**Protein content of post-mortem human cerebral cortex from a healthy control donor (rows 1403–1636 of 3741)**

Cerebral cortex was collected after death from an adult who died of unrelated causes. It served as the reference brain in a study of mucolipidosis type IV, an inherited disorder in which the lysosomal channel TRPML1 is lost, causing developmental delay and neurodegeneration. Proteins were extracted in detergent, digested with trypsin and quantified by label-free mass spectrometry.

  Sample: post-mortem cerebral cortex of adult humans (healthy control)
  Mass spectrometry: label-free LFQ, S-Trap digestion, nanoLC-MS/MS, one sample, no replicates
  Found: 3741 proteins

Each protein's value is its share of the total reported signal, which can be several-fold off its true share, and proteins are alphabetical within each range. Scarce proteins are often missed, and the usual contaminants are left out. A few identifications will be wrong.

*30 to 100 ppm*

| symbol | description |
| --- | --- |
| ACO1 | Cytoplasmic aconitate hydratase |
| ACOT1/ACOT2 | Acyl-coenzyme A thioesterase 1 |
| ACSL3 | Fatty acid CoA ligase Acsl3 |
| ACTR10 | Actin-related protein 10 |
| ACTR1A | Alpha-centractin |
| ACYP1 | Acylphosphatase-1 |
| ADSS2 | Adenylosuccinate synthetase isozyme 2 |
| AGAP2 | Arf-GAP with GTPase, ANK repeat and PH domain-containing protein 2 |
| AGAP3 | Arf-GAP with GTPase, ANK repeat and PH domain-containing protein 3 |
| AGK | Acylglycerol kinase, mitochondrial |
| AGPAT3 | 1-acyl-sn-glycerol-3-phosphate acyltransferase gamma |
| AHCYL2 | Adenosylhomocysteinase 3 |
| ALDH3A2 | Aldehyde dehydrogenase family 3 member A2 |
| AMER2 | APC membrane recruitment protein 2 |
| AP1G1 | AP-1 complex subunit gamma-1 |
| APLP1 | Amyloid beta precursor like protein 1 |
| ARHGAP35 | Rho GTPase-activating protein 35 |
| ARHGAP44 | Rho GTPase-activating protein 44 |
| ARHGEF7 | Rho guanine nucleotide exchange factor 7 |
| ARPC5L | Actin-related protein 2/3 complex subunit 5-like protein |
| ATP1B3 | Sodium/potassium-transporting ATPase subunit beta-3 |
| ATP6AP1 | V-type proton ATPase subunit S1 |
| ATP6AP2 | Renin receptor |
| BAG6 | Large proline-rich protein BAG6 |
| BRSK1 | Serine/threonine-protein kinase BRSK1 |
| BRSK2 | Serine/threonine-protein kinase BRSK2 |
| BTBD8 | BTB/POZ domain-containing protein 8 |
| C11orf68 | UPF0696 protein C11orf68 |
| C2CD2L | Phospholipid transfer protein C2CD2L |
| CACNA2D2 | Voltage-dependent calcium channel subunit alpha-2/delta-2 |
| CALB2 | Calretinin |
| CALD1 | Caldesmon |
| CAMKK2 | Calcium/calmodulin-dependent protein kinase kinase 2 |
| CAMSAP2 | Calmodulin-regulated spectrin-associated protein 2 |
| CAPG | Macrophage-capping protein |
| CAPRIN1 | Caprin-1 |
| CARMIL2 | Capping protein, Arp2/3 and myosin-I linker protein 2 |
| CBS | Cystathionine beta-synthase |
| CCAR2 | Cell cycle and apoptosis regulator protein 2 |
| CCDC6 | Coiled-coil domain-containing protein 6 |
| CCDC90B | Coiled-coil domain-containing protein 90B, mitochondrial |
| CHMP6 | Charged multivesicular body protein 6 |
| CHORDC1 | Cysteine and histidine-rich domain-containing protein 1 |
| CIAPIN1 | Anamorsin |
| CISD2 | CDGSH iron-sulfur domain-containing protein 2 |
| CKAP4 | Cytoskeleton-associated protein 4 |
| CLASP1 | CLIP-associating protein 1 |
| CLSTN1 | Calsyntenin-1 |
| CNN3 | Calponin-3 |
| CNTFR | Ciliary neurotrophic factor receptor subunit alpha |
| COPB1 | Coatomer subunit beta |
| COPS3 | COP9 signalosome complex subunit 3 |
| COPS7A | COP9 signalosome complex subunit 7a |
| CORO1B | Coronin-1B |
| CPNE5 | Copine-5 |
| CPT1A | Carnitine O-palmitoyltransferase 1, liver isoform |
| CROCC | Rootletin |
| CUL1 | Cullin-1 |
| DDAH2 | Putative hydrolase DDAH2 |
| DIABLO | Diablo IAP-binding mitochondrial protein |
| DIP2B | Disco-interacting protein 2 homolog B |
| DLG1 | Disks large homolog 1 |
| DYNLT3 | Dynein light chain Tctex-type 3 |
| ECHDC1 | Ethylmalonyl-CoA decarboxylase |
| EIF2S2 | Eukaryotic translation initiation factor 2 subunit 2 |
| EIF3B | Eukaryotic translation initiation factor 3 subunit B |
| EIF4A3 | Eukaryotic initiation factor 4A-III |
| EIF4E | Eukaryotic translation initiation factor 4E |
| EIF4G2 | Eukaryotic translation initiation factor 4 gamma 2 |
| EMD | Emerin |
| ENDOD1 | Endonuclease domain-containing 1 protein |
| ENOPH1 | Enolase-phosphatase E1 |
| ERC2 | ERC protein 2 |
| ERH | Enhancer of rudimentary homolog |
| ERLIN2 | Erlin-2 |
| ERO1A | ERO1-like protein alpha |
| ESYT2 | Extended synaptotagmin-2 |
| EXOC5 | Exocyst complex component 5 |
| FIG4 | Polyphosphoinositide phosphatase |
| FUS | RNA-binding protein FUS |
| GABBR1 | Gamma-aminobutyric acid type B receptor subunit 1 |
| GABRG2 | Gamma-aminobutyric acid receptor subunit gamma-2 |
| GNA11 | Guanine nucleotide-binding protein subunit alpha-11 |
| GNG2 | Guanine nucleotide-binding protein G(I)/G(S)/G(O) subunit gamma-2 |
| GPD1 | Glycerol-3-phosphate dehydrogenase [NAD(+)], cytoplasmic |
| GPR37L1 | G-protein coupled receptor 37-like 1 |
| GRIA3 | Glutamate receptor 3 |
| GRIN2B | Glutamate receptor ionotropic, NMDA 2B |
| GSTK1 | Glutathione S-transferase kappa 1 |
| HDGFL3 | Hepatoma-derived growth factor-related protein 3 |
| HDLBP | Vigilin |
| HNRNPUL1 | Heterogeneous nuclear ribonucleoprotein U-like protein 1 |
| HPCAL4 | Hippocalcin-like protein 4 |
| HSD17B10 | 3-hydroxyacyl-CoA dehydrogenase type-2 |
| HTT | Huntingtin |
| IAH1 | Isoamyl acetate-hydrolyzing esterase 1 homolog |
| IGHA1 | Immunoglobulin heavy constant alpha 1 |
| IGHM | Immunoglobulin heavy constant mu |
| IGKC | Immunoglobulin kappa constant |
| INPP5A | Inositol polyphosphate-5-phosphatase A |
| JPT1 | Jupiter microtubule associated homolog 1 |
| KCNA2 | Potassium voltage-gated channel subfamily A member 2 |
| KCTD12 | BTB/POZ domain-containing protein KCTD12 |
| KHDRBS1 | KH domain-containing, RNA-binding, signal transduction-associated protein 1 |
| KIAA1217 | Sickle tail protein homolog |
| LINGO1 | Leucine-rich repeat and immunoglobulin-like domain-containing nogo receptor-interacting protein 1 |
| LMAN1 | Protein ERGIC-53 |
| LYNX1 | Ly-6/neurotoxin-like protein 1 |
| LYPLAL1 | Lysophospholipase-like protein 1 |
| MACROD1 | ADP-ribose glycohydrolase MACROD1 |
| MACROH2A1 | Core histone macro-H2A.1 |
| MAP2K2 | Dual specificity mitogen-activated protein kinase kinase 2 |
| MAPK8IP3 | C-Jun-amino-terminal kinase-interacting protein 3 |
| MARK2 | Serine/threonine-protein kinase MARK2 |
| MPP1 | 55 kDa erythrocyte membrane protein |
| MPST | 3-mercaptopyruvate sulfurtransferase |
| MRPL12 | Large ribosomal subunit protein bL12m |
| MTARC2 | Mitochondrial amidoxime reducing component 2 |
| MTDH | Protein LYRIC |
| MTX1 | Metaxin-1 |
| MYEF2 | Myelin expression factor 2 |
| MYLK | Myosin light chain kinase, smooth muscle |
| MYO1D | Unconventional myosin-Id |
| MYO6 | Unconventional myosin-VI |
| NAGK | N-acetyl-D-glucosamine kinase |
| NAMPT | Nicotinamide phosphoribosyltransferase |
| NDUFAF2 | NADH dehydrogenase [ubiquinone] 1 alpha subcomplex assembly factor 2 |
| NEGR1 | Neuronal growth regulator 1 |
| NF1 | Neurofibromin |
| NPLOC4 | Nuclear protein localization protein 4 homolog |
| NUDCD3 | NudC domain-containing protein 3 |
| OPA3 | Optic atrophy 3 protein |
| PAK3 | Serine/threonine-protein kinase PAK 3 |
| PANK4 | 4'-phosphopantetheine phosphatase |
| PBXIP1 | Pre-B-cell leukemia transcription factor-interacting protein 1 |
| PCBP2 | Poly(rC)-binding protein 2 |
| PCP4 | Calmodulin regulator protein PCP4 |
| PCYT2 | Ethanolamine-phosphate cytidylyltransferase |
| PDE1B | Dual specificity calcium/calmodulin-dependent 3',5'-cyclic nucleotide phosphodiesterase 1B |
| PGAM5 | Serine/threonine-protein phosphatase PGAM5, mitochondrial |
| PGP | Glycerol-3-phosphate phosphatase |
| PGRMC2 | Membrane-associated progesterone receptor component 2 |
| PICALM | Phosphatidylinositol-binding clathrin assembly protein |
| PIP4K2A | Phosphatidylinositol 5-phosphate 4-kinase type-2 alpha |
| PITPNB | Phosphatidylinositol transfer protein beta isoform |
| PLCD3 | 1-phosphatidylinositol 4,5-bisphosphate phosphodiesterase delta-3 |
| PLCL1 | Inactive phospholipase C-like protein 1 |
| PLEKHB1 | Pleckstrin homology domain-containing family B member 1 |
| PLPP3 | Phospholipid phosphatase 3 |
| PMPCA | Mitochondrial-processing peptidase subunit alpha |
| PPIF | Peptidyl-prolyl cis-trans isomerase F, mitochondrial |
| PPP1CB | Serine/threonine-protein phosphatase PP1-beta catalytic subunit |
| PPP1R1B | Protein phosphatase 1 regulatory subunit 1B |
| PPP1R21 | Protein phosphatase 1 regulatory subunit 21 |
| PPP1R9B | Neurabin-2 |
| PPP2R5D | Serine/threonine-protein phosphatase 2A 56 kDa regulatory subunit delta isoform |
| PRAF2 | PRA1 family protein 2 |
| PRKACA | cAMP-dependent protein kinase catalytic subunit alpha |
| PRKACB | cAMP-dependent protein kinase catalytic subunit beta |
| PRKAR1A | cAMP-dependent protein kinase type I-alpha regulatory subunit |
| PRPF8 | Pre-mRNA-processing-splicing factor 8 |
| PRPS1 | Ribose-phosphate pyrophosphokinase 1 |
| PRRT3 | Proline-rich transmembrane protein 3 |
| PSMA4 | Proteasome subunit alpha type-4 |
| PSMB4 | Proteasome subunit beta type-4 |
| PSMB6 | Proteasome subunit beta type-6 |
| PSMC4 | 26S proteasome regulatory subunit 6B |
| PSMD14 | 26S proteasome non-ATPase regulatory subunit 14 |
| PSMD8 | 26S proteasome non-ATPase regulatory subunit 8 |
| PTGES2 | Prostaglandin E synthase 2 |
| PTMA | Prothymosin alpha |
| PTPRS | Receptor-type tyrosine-protein phosphatase S |
| RAB11FIP5 | Rab11 family-interacting protein 5 |
| RAB3GAP1 | Rab3 GTPase-activating protein catalytic subunit |
| RAB3GAP2 | Rab3 GTPase-activating protein non-catalytic subunit |
| RABEP1 | Rab GTPase-binding effector protein 1 |
| RAD23A | UV excision repair protein RAD23 homolog A |
| RALY | RNA-binding protein Raly |
| RAP1GAP2 | Rap1 GTPase-activating protein 2 |
| RARS1 | Arginine--tRNA ligase, cytoplasmic |
| RBMX | RNA-binding motif protein, X chromosome |
| RCN2 | Reticulocalbin-2 |
| RDH11 | Retinol dehydrogenase 11 |
| RPL10/RPL10L | Large ribosomal subunit protein uL16 |
| RPL15 | Large ribosomal subunit protein eL15 |
| RPL17 | Large ribosomal subunit protein uL22 |
| RPL34 | Large ribosomal subunit protein eL34 |
| RPL35A | Large ribosomal subunit protein eL33 |
| RPS17 | Small ribosomal subunit protein eS17 |
| RPS27 | Small ribosomal subunit protein eS27 |
| RTRAF | RNA transcription, translation and transport factor protein |
| RUVBL1 | RuvB-like 1 |
| SCARB2 | Lysosome membrane protein 2 |
| SDHC | Succinate dehydrogenase cytochrome b560 subunit, mitochondrial |
| SEC22B | Vesicle-trafficking protein SEC22b |
| SERPINB1 | Leukocyte elastase inhibitor |
| SH3GL1 | Endophilin-A2 |
| SH3GLB1 | Endophilin-B1 |
| SLC1A4 | Neutral amino acid transporter A |
| SLC2A3/SLC2A14 | Solute carrier family 2, facilitated glucose transporter member 3 |
| SLC7A14 | Solute carrier family 7 member 14 |
| SLC7A5 | Large neutral amino acids transporter small subunit 1 |
| SLIRP | SRA stem-loop-interacting RNA-binding protein, mitochondrial |
| SNRPB/SNRPN | Small nuclear ribonucleoprotein-associated proteins B and B' |
| SNRPD2 | Small nuclear ribonucleoprotein Sm D2 |
| SNX27 | Sorting nexin-27 |
| SNX4 | Sorting nexin-4 |
| SPART | Spartin |
| SRPK2 | SRSF protein kinase 2 |
| SSB | Lupus La protein |
| STOM | Stomatin |
| STRN3 | Striatin-3 |
| SVIP | Small VCP/p97-interacting protein |
| SYPL1 | Synaptophysin-like protein 1 |
| TAGLN | Transgelin |
| TARS1 | Threonine--tRNA ligase 1, cytoplasmic |
| TBC1D10B | TBC1 domain family member 10B |
| THNSL1 | Threonine synthase-like 1 |
| TIPRL | TIP41-like protein |
| TMOD1 | Tropomodulin-1 |
| TOLLIP | Toll-interacting protein |
| TOM1L2 | TOM1-like protein 2 |
| TTR | Transthyretin |
| TXNDC17 | Thioredoxin domain-containing protein 17 |
| TXNRD2 | Thioredoxin reductase 2, mitochondrial |
| UBE2K | Ubiquitin-conjugating enzyme E2 K |
| UBE2V1 | Ubiquitin-conjugating enzyme E2 variant 1 |
| UBE2V2 | Ubiquitin-conjugating enzyme E2 variant 2 |
| UBE2Z | Ubiquitin-conjugating enzyme E2 Z |
| UBQLN2 | Ubiquilin-2 |
| UBR4 | E3 ubiquitin-protein ligase UBR4 |
| UGGT1 | UDP-glucose:glycoprotein glucosyltransferase 1 |
| VPS26B | Vacuolar protein sorting-associated protein 26B |
| XPNPEP1 | Xaa-Pro aminopeptidase 1 |